# Arabidopsis thaliana SDP6 – Glycerol-3-phosphate dehydrogenase SDP6, mitochondrial [Q9SS48]

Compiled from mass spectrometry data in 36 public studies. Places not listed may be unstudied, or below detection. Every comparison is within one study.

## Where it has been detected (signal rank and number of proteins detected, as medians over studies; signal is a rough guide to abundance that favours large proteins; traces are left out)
* leaf epidermis: no. 770 of 3700 (1 study)
* mature pollen: no. 830 of 3700 (1 study)
* leaf epidermis (Arabidopsis thaliana with Fusarium graminearum): no. 980 of 3600 (1 study)
* cell suspension culture: no. 1200 of 4800 (1 study)
* leaf trichomes: no. 570 of 940 (1 study)
* seed: no. 2100 of 7800 (1 study)
* cultured cells: no. 1800 of 5100 (2 studies, 1800 to 1900)
* leaf: no. 1500 of 3200 (6 studies, 1100 to 2200)
* root: no. 2300 of 6600 (5 studies, 1700 to 3000)
* seedling: no. 2100 of 4700 (11 studies, middle half 1600 to 2500)
* whole plant: no. 2700 of 4600 (5 studies, 2100 to 6100)
* rosette: no. 2900 of 4600 (2 studies, 2400 to 3400)
* shoot: no. 3100 of 5200 (4 studies, 2300 to 3500)

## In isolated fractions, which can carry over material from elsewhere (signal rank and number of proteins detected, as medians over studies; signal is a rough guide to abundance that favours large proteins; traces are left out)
* pollen, mitochondria: no. 120 of 880 (1 study)
* seed, polysomes: no. 850 of 5300 (1 study)
* seed, monosomes: no. 1200 of 6300 (1 study)

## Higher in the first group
* pNHP2 line vs wild type — leaves of 28-day-old Arabidopsis thaliana plants — 2.5-fold (n=3)
* imbibed (48 h) vs after-ripened seeds, monosomal fraction — seeds of Arabidopsis thaliana accession Cvi-0 — 1.7-fold (n=3)
* lincomycin vs untreated, in Col-0 — 6-day-old Arabidopsis thaliana Col-0 seedlings — 1.9-fold (n=3)

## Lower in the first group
* 72 h white light vs 0 h (etiolated) — whole seedlings of Arabidopsis thaliana Col-0 grown 3 days in the dark — 1.7-fold (n=3)
* 96 h white light vs 0 h (etiolated) — whole seedlings of Arabidopsis thaliana Col-0 grown 3 days in the dark — 1.9-fold (n=3)
* nitrogen starvation vs control with nitrogen, in atg7 knockout — Arabidopsis thaliana plants — 1.9-fold (n=4)

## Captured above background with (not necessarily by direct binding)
* IMTACT affinity-purified vs crude mitochondrial fraction, flower buds — mitochondria from flower buds of Arabidopsis thaliana expressing the IMTACT construct — 2.4-fold (n=4)